== IDH3A (Isocitrate dehydrogenase [NAD] subunit alpha, mitochondrial) in Homo sapiens (entries 1 to 285 of 1140) ==

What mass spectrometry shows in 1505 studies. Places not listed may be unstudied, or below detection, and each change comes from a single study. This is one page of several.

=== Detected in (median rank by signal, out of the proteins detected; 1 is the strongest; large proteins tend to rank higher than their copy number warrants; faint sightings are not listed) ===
hippocampal graft (Homo sapiens with Mus musculus); no. 160 of 7600 (1 study)
2-cell embryo; no. 150 of 6100 (1 study)
pheochromocytoma cells; no. 120 of 3600 (1 study)
right ventricle myocardium; no. 110 of 2600 (1 study)
blastocyst; no. 170 of 5800 (1 study)
germinal vesicle oocytes; no. 180 of 6000 (1 study)
left atrium; no. 180 of 5300 (1 study)
left ventricle; no. 180 of 5000 (5 studies, 160 to 270)
right atrium; no. 190 of 5200 (2 studies, 170 to 210)
cerebral cortex; no. 200 of 5500 (5 studies, 100 to 300)
left ventricle myocardium; no. 150 of 2700 (3 studies, 120 to 200)
interventricular septum; no. 220 of 5400 (1 study)
iPSC-derived cardiomyocytes; no. 250 of 6000 (7 studies, 69 to 3400)
CA1 region of hippocampus; no. 240 of 5300 (1 study)
PEO1 cells; no. 270 of 6300 (1 study)
pericytes (Homo sapiens with Severe acute respiratory syndrome coronavirus 2); no. 280 of 6500 (1 study)
occipital artery; no. 220 of 4200 (1 study)
cardiac organoids; no. 260 of 5200 (2 studies, 220 to 300)
Purkinje cells; no. 210 of 3400 (1 study)
sensorimotor cortex; no. 210 of 3200 (1 study)
parietal cortex; no. 220 of 3700 (1 study)
hippocampus; no. 240 of 4100 (4 studies, 150 to 290)
A549 cells (Homo sapiens with Human adenovirus C serotype 5); no. 280 of 5600 (1 study)
pericytes (Homo sapiens with Human immunodeficiency virus 1 with Severe acute respiratory syndrome coronavirus 2); no. 310 of 6500 (1 study)
liver microtissues; no. 140 of 1300 (1 study)
dentate gyrus; no. 270 of 4900 (1 study)
perirhinal cortex; no. 270 of 4900 (1 study)
entorhinal cortex; no. 270 of 4800 (1 study)
SiHa cells (Homo sapiens with Human papillomavirus type 16); no. 250 of 3900 (1 study)
BT12 cells; no. 200 of 2400 (1 study)
frontal cortex; no. 240 of 3500 (6 studies, 200 to 320)
OV231 cells; no. 350 of 7200 (1 study)
occipital cortex; no. 260 of 3800 (1 study)
right atrial appendage; no. 260 of 3900 (1 study)
stem cell-derived cardiomyocyte aggregates; no. 260 of 4000 (1 study)
temporal lobe; no. 260 of 3800 (1 study)
medulla oblongata; no. 230 of 2900 (1 study)
brain; no. 290 of 4700 (5 studies, 210 to 410)
cerebellum; no. 260 of 3700 (5 studies, 85 to 340)
oocytes; no. 190 of 1900 (1 study)
amygdala; no. 180 of 1700 (1 study)
heart left ventricle; no. 240 of 3100 (5 studies, 140 to 310)
premotor cortex; no. 270 of 3700 (1 study)
substantia nigra; no. 250 of 3200 (4 studies, 190 to 330)
293T cells (Homo sapiens with Severe acute respiratory syndrome coronavirus 2); no. 390 of 7600 (1 study)
middle temporal gyrus; no. 260 of 3200 (1 study)
dorsolateral prefrontal cortex; no. 240 of 2800 (1 study)
giant cell tumor of bone cells; no. 380 of 7000 (1 study)
adipocytes; no. 280 of 3700 (2 studies, 240 to 330)
KM12C cells; no. 390 of 6800 (1 study)
N/TERT-1 keratinocytes; no. 390 of 6900 (1 study)
heart; no. 230 of 2400 (6 studies, 130 to 400)
temporal artery; no. 320 of 4200 (1 study)
kidney tubules; no. 340 of 5000 (1 study)
astrocytes (Homo sapiens with Human immunodeficiency virus 1 with Severe acute respiratory syndrome coronavirus 2); no. 370 of 5600 (1 study)
lymphoma cell lines; no. 470 of 9100 (1 study)
ML-2 cells; no. 380 of 5800 (1 study)
motor cortex; no. 270 of 3000 (1 study)
SK-MEL-28 cells; no. 420 of 7000 (2 studies, 330 to 510)
nasal epithelium ALI culture (Homo sapiens with Severe acute respiratory syndrome coronavirus 2); no. 340 of 4300 (1 study)
pluripotent stem cells; no. 380 of 5600 (1 study)
SKM-1 cells; no. 400 of 6000 (1 study)
PLB-985 cells; no. 400 of 5900 (1 study)
DKFZ-BT66 cells; no. 400 of 5700 (1 study)
SD-1 cells; no. 400 of 5700 (1 study)
bladder cancer cell lines; no. 370 of 4900 (1 study)
MDA-MB-435 cells; no. 240 of 2000 (1 study)
nasal epithelium ALI culture; no. 350 of 4300 (1 study)
myocardium; no. 290 of 2800 (1 study)
CD4+ CAR-T cells; no. 390 of 5100 (1 study)
osteoblasts; no. 460 of 7100 (1 study)
RH36 cells; no. 350 of 4300 (1 study)
osteosarcoma cells; no. 460 of 7100 (1 study)
TT cells; no. 490 of 8100 (1 study)
temporal cortex; no. 390 of 4800 (2 studies, 350 to 420)
differentiated neurons; no. 320 of 3200 (1 study)
HMy2.C1R cells; no. 500 of 7700 (1 study)
soleus muscle; no. 390 of 4700 (2 studies, 290 to 490)
brainstem; no. 370 of 4000 (1 study)
astrocytes (Homo sapiens with Severe acute respiratory syndrome coronavirus 2); no. 440 of 5600 (1 study)
bone marrow plasma cells; no. 410 of 4900 (2 studies, 260 to 570)
U251 cells; no. 430 of 5400 (3 studies, 370 to 560)
left atrial appendage; no. 270 of 2200 (1 study)
proximal tubular epithelial cells; no. 470 of 6400 (1 study)
COR-L24 cells; no. 550 of 8500 (1 study)
pancreatic β-like cell spheroids; no. 290 of 2400 (1 study)
jejunal enterocytes; no. 470 of 6200 (1 study)
LS1034 cells; no. 540 of 7900 (1 study)
NB4 cells; no. 420 of 4900 (2 studies, 280 to 570)
HEK293 Flp-In cells; no. 560 of 8400 (1 study)
SF188 cells; no. 320 of 2800 (1 study)
HAP1 cells; no. 520 of 7000 (12 studies, middle half 420 to 720)
pericytes; no. 500 of 6500 (1 study)
KG-1 cells; no. 480 of 6000 (1 study)
prefrontal cortex; no. 250 of 1600 (3 studies, 140 to 340)
KYSE-270 cells; no. 570 of 8300 (1 study)
K029A cells; no. 510 of 6600 (1 study)
Flp-In T-REx 293 cells; no. 580 of 8300 (1 study)
ileum; no. 380 of 3500 (1 study)
Huh7 cells (Homo sapiens with MERS coronavirus); no. 530 of 6900 (1 study)
SU.86.86 cells; no. 570 of 7900 (1 study)
jejunal mucosa; no. 520 of 6400 (1 study)
glioblastoma stem cells; no. 350 of 2900 (2 studies, 280 to 420)
MDA-MB-415 cells; no. 410 of 4000 (1 study)
adrenal medulla; no. 320 of 2400 (1 study)
organotypic epidermis; no. 540 of 6700 (1 study)
LPS141 cells; no. 540 of 6600 (1 study)
VCaP cells; no. 520 of 6300 (2 studies, 490 to 550)
lung adenocarcinoma cells; no. 560 of 7100 (2 studies, 540 to 580)
CD4+ T cells; no. 480 of 5200 (4 studies, 310 to 640)
HSMM-C3 cells; no. 430 of 4100 (1 study)
PL-21 cells; no. 510 of 5700 (1 study)
myospheres; no. 330 of 2500 (1 study)
SNU-423 cells; no. 550 of 6600 (1 study)
adrenal gland; no. 540 of 6300 (3 studies, 250 to 750)
CD4+CCR6+ T cells; no. 480 of 5000 (1 study)
MNT-1 cells; no. 520 of 5800 (2 studies, 370 to 660)
olfactory bulb; no. 380 of 3000 (2 studies, 230 to 520)
Calu-3 cells; no. 590 of 7400 (2 studies, 340 to 840)
retina; no. 440 of 4100 (2 studies, 320 to 560)
KM12SM cells; no. 560 of 6700 (1 study)
MelJuSo cells; no. 490 of 5000 (2 studies, 330 to 660)
AMO-1 cells; no. 440 of 3900 (2 studies, 370 to 510)
induced hepatocytes; no. 540 of 5900 (1 study)
NCI-H292 cells; no. 320 of 2000 (1 study)
craniopharyngioma; no. 430 of 3600 (1 study)
OMM2.3 cells; no. 410 of 3300 (1 study)
leukemic stem/progenitor cells; no. 640 of 7800 (1 study)
cardiac microtissue; no. 420 of 3300 (1 study)
pancreatic neuroendocrine neoplasm; no. 610 of 7000 (1 study)
U937 cells; no. 540 of 5400 (6 studies, 290 to 1300)
adipose tissue mast cells; no. 400 of 3000 (1 study)
rectal cancer; no. 470 of 4000 (1 study)
skin organoid epidermis; no. 630 of 7100 (1 study)
HFFF2 cells (Homo sapiens with Human betaherpesvirus 5); no. 620 of 6800 (1 study)
Merkel cell carcinoma xenograft tumor (Homo sapiens with Mus musculus); no. 790 of 11000 (1 study)
pancreatic islets; no. 520 of 4700 (3 studies, 520 to 930)
293T cells; no. 560 of 5400 (2 studies, 400 to 720)
HEL92.1.7 cells; no. 580 of 5800 (1 study)
CD8+ CAR-T cells; no. 610 of 6400 (1 study)
HepaRG cells; no. 360 of 2200 (3 studies, 300 to 420)
OV81.2 cells; no. 650 of 7200 (1 study)
colon cancer cells; no. 600 of 6100 (1 study)
gastric cancer cell lines; no. 670 of 7500 (1 study)
ileal surface epithelium; no. 250 of 1100 (1 study)
prostate cancer cells; no. 660 of 7100 (3 studies, 410 to 800)
EOL-1 cells; no. 600 of 5900 (1 study)
MM6 cells; no. 610 of 5900 (1 study)
HSC-6 cells; no. 450 of 3200 (1 study)
U1 cells (Homo sapiens with Human immunodeficiency virus 1); no. 640 of 6400 (1 study)
ME-1 cells; no. 610 of 5800 (1 study)
QBI-293 cells; no. 670 of 7000 (1 study)
white matter; no. 360 of 2000 (6 studies, 260 to 530)
Expi293F cells; no. 470 of 3400 (1 study)
MEG-01 cells; no. 690 of 7300 (2 studies, 410 to 980)
valve interstitial cells; no. 710 of 7600 (1 study)
143B cells; no. 550 of 4500 (1 study)
nasal mucosa; no. 520 of 4000 (1 study)
Huh7 cells (Homo sapiens with SARS coronavirus); no. 660 of 6500 (1 study)
HEK293T cells (Homo sapiens with Severe acute respiratory syndrome coronavirus 2); no. 600 of 5200 (1 study)
epithelial cells; no. 440 of 2900 (1 study)
skeletal muscle fibers; no. 390 of 2200 (7 studies, 310 to 670)
WM239A cells; no. 710 of 7200 (1 study)
OCI-AML5 cells; no. 640 of 5900 (1 study)
SW480 cells; no. 670 of 6500 (9 studies, middle half 590 to 690)
skeletal muscle; no. 380 of 2100 (17 studies, middle half 370 to 460)
synovial membrane; no. 700 of 7000 (1 study)
naive B cells; no. 480 of 3300 (2 studies, 370 to 600)
LM3 cells; no. 610 of 5300 (1 study)
H460 cells; no. 580 of 4800 (2 studies, 450 to 720)
HEK293 cells; no. 630 of 5500 (52 studies, middle half 460 to 860)
peripheral blood AML blasts; no. 630 of 5500 (1 study)
naive pluripotent stem cells; no. 560 of 4300 (1 study)
peripheral blood leukemia cells; no. 640 of 5600 (3 studies, 580 to 760)
HBLAK cells; no. 420 of 2400 (1 study)
jejunal enteroids; no. 700 of 6700 (1 study)
skin mast cells; no. 460 of 2900 (1 study)
H1299 cells; no. 730 of 7300 (3 studies, 580 to 1600)
EA.hy926 cells; no. 760 of 7900 (2 studies, 500 to 1000)
medulloblastoma tumor; no. 790 of 8300 (1 study)
skin tumor; no. 710 of 6500 (1 study)
H4 neuroglioma cells; no. 520 of 3500 (1 study)
A549 cells; no. 700 of 6200 (31 studies, middle half 530 to 820)
HEK293A cells; no. 590 of 4400 (1 study)
testis; no. 550 of 3900 (2 studies, 200 to 900)
T2 cells; no. 610 of 4700 (1 study)
mobilized peripheral blood CD34+ cells; no. 810 of 8300 (1 study)
SW1990 cells; no. 740 of 7000 (1 study)
SQ20B cells; no. 510 of 3200 (1 study)
mesangial cells; no. 740 of 6800 (1 study)
Mono-Mac-6 cells; no. 690 of 6000 (1 study)
BT-20 cells; no. 700 of 6000 (2 studies, 600 to 800)
GSC456 glioblastoma stem cells; no. 750 of 7000 (1 study)
MFM223 and MDA-MB-231 cells; no. 750 of 6900 (1 study)
RS4;11 cells; no. 690 of 5800 (1 study)
Huh7 cells; no. 760 of 7000 (12 studies, middle half 590 to 1000)
A549 cells (Homo sapiens with Influenza A virus); no. 770 of 7100 (4 studies, 710 to 840)
cervical squamous cell carcinoma cells; no. 730 of 6300 (1 study)
LS180 cells; no. 960 of 11000 (1 study)
iPSC-derived cardiac cells; no. 760 of 6800 (1 study)
induced regulatory T cells; no. 550 of 3500 (1 study)
T-REx-293 cells; no. 780 of 7100 (2 studies, 510 to 1000)
LNCaP-abl cells; no. 400 of 1900 (1 study)
chronic lymphocytic leukemia cells; no. 570 of 3800 (3 studies, 160 to 580)
A431 cells; no. 730 of 6200 (4 studies, 320 to 920)
mature monocyte-derived dendritic cells; no. 570 of 3800 (1 study)
glioma stem cells; no. 780 of 7000 (3 studies, 710 to 1200)
lymphoblastoid cells; no. 560 of 3600 (2 studies, 410 to 710)
cultured cancer cells; no. 850 of 8300 (1 study)
breast cell lines; no. 450 of 2300 (1 study)
activated CD4+ T cells; no. 550 of 3400 (1 study)
HMC3 cells; no. 840 of 8100 (2 studies, 420 to 1300)
enteroids; no. 750 of 6300 (1 study)
tumor pericytes; no. 700 of 5600 (1 study)
terminal ileum; no. 370 of 1500 (1 study)
A375 cells; no. 700 of 5500 (15 studies, middle half 640 to 920)
A549-ACE2 cells (Homo sapiens with Severe acute respiratory syndrome coronavirus 2); no. 720 of 5700 (3 studies, 670 to 1100)
A549-hACE2 cells (Homo sapiens with Severe acute respiratory syndrome coronavirus 2); no. 780 of 6700 (1 study)
type 1 skeletal muscle fibers; no. 410 of 1900 (1 study)
HEK293T cells; no. 690 of 5200 (47 studies, middle half 580 to 850)
cartilage chondrocytes; no. 530 of 3100 (1 study)
acute myeloid leukemia cells; no. 630 of 4300 (1 study)
THP-1 cells (Homo sapiens with Semliki Forest virus); no. 680 of 4900 (1 study)
SET-2 cells; no. 740 of 5900 (1 study)
brain parenchyma; no. 230 of 570 (1 study)
UPMD2 cells; no. 540 of 3200 (1 study)
urothelial tumor cells; no. 590 of 3700 (1 study)
glioblastoma; no. 570 of 3400 (8 studies, middle half 510 to 740)
pancreatic cancer cells; no. 770 of 6300 (3 studies, 320 to 1100)
SK-MEL-2 cells; no. 780 of 6600 (1 study)
KG-1a cells; no. 750 of 6000 (1 study)
high-grade glioma; no. 570 of 3500 (2 studies, 520 to 620)
PSN1 cells; no. 920 of 8900 (1 study)
microglia; no. 830 of 7200 (1 study)
stem cell-derived islets; no. 670 of 4700 (1 study)
liver metastasis; no. 820 of 7000 (1 study)
CHLA-266 cells; no. 510 of 2700 (1 study)
A549-hACE2 cells; no. 800 of 6700 (1 study)
Calu-3 cells (Homo sapiens with Severe acute respiratory syndrome coronavirus 2); no. 850 of 7400 (4 studies, 500 to 1200)
memory T cells; no. 740 of 5500 (1 study)
RC-K8 cells; no. 880 of 7800 (1 study)
cerebellar cortex; no. 380 of 1500 (1 study)
granulosa cells; no. 630 of 4000 (4 studies, 590 to 1500)
VM-Cub-1 cells; no. 490 of 2400 (1 study)
A549-ACE2 cells (Homo sapiens with Severe acute respiratory syndrome-related coronavirus); no. 750 of 5700 (1 study)
MM.1S cells; no. 750 of 5600 (8 studies, middle half 640 to 840)
HLE-B3 cells; no. 680 of 4600 (1 study)
exocrine pancreas; no. 760 of 5800 (2 studies, 740 to 790)
EBC-1 cells; no. 710 of 5000 (2 studies, 240 to 1200)
SK-N-BE(2)-C cells; no. 700 of 4700 (1 study)
A549-ACE2 cells; no. 770 of 5700 (3 studies, 700 to 1100)
peripheral blood mononuclear cells; no. 790 of 5900 (5 studies, 140 to 1400)
HCT-15 cells; no. 780 of 5900 (2 studies, 510 to 1100)
intestinal epithelial cell monolayers; no. 760 of 5500 (1 study)
Ramos cells; no. 690 of 4500 (5 studies, 420 to 760)
BPH1 cells; no. 410 of 1600 (1 study)
SK-BR-3 cells; no. 760 of 5600 (3 studies, 420 to 1100)
A549 cells (Homo sapiens with Severe acute respiratory syndrome coronavirus 2); no. 650 of 4100 (4 studies, 350 to 750)
colon; no. 680 of 4300 (9 studies, middle half 520 to 700)
placental villi; no. 580 of 3200 (1 study)
1321N1 cells; no. 1100 of 11000 (1 study)
pancreas; no. 700 of 4500 (5 studies, 630 to 1600)
kidney; no. 560 of 3000 (9 studies, middle half 500 to 720)
cholangiocytes; no. 900 of 7500 (1 study)
OPM-2 cells; no. 930 of 8100 (1 study)
SEM cells; no. 940 of 8100 (1 study)
Huh7 xenograft tumor (Homo sapiens with Mus musculus); no. 690 of 4400 (1 study)
colon mucosa; no. 640 of 3700 (4 studies, 370 to 710)
BxPC-3 cells; no. 600 of 3300 (3 studies, 600 to 800)
1411H cells; no. 480 of 2100 (1 study)
HK-2 cells; no. 710 of 4600 (2 studies, 98 to 1300)
HCT116 cells; no. 750 of 5100 (34 studies, middle half 600 to 920)
colon goblet cells; no. 860 of 6800 (1 study)
naive T cells; no. 770 of 5400 (1 study)
iPSC-derived microglia; no. 720 of 4800 (4 studies, 280 to 1100)
Jurkat cells; no. 790 of 5600 (19 studies, middle half 710 to 1000)
A431/CCKBR cells; no. 620 of 3500 (1 study)
ascending colon; no. 500 of 2300 (1 study)
type 2 skeletal muscle fibers; no. 460 of 1900 (1 study)
low-grade serous ovarian carcinoma cell lines; no. 780 of 5500 (1 study)
OCI-AML2 cells; no. 770 of 5200 (2 studies, 600 to 940)
OECM-1 cells; no. 870 of 6700 (1 study)
placental villi (Homo sapiens with Zika virus); no. 600 of 3200 (1 study)
kidney tubular epithelial cells; no. 1000 of 9200 (1 study)
RPMI-8226 cells; no. 750 of 4900 (3 studies, 560 to 780)